# CSN1S1 Alpha-S1-casein, Sus scrofa

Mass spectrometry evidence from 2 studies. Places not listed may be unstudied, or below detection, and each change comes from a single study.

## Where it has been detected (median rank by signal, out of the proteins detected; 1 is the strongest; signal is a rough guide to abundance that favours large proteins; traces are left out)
- breast; rank 220 of 2200 (1 study)

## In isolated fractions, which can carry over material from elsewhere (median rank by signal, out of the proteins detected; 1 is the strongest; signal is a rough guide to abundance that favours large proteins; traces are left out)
- milk, extracellular vesicles; rank 8 of 280 (1 study)
- breast, decellularized extracellular matrix; rank 180 of 1300 (1 study)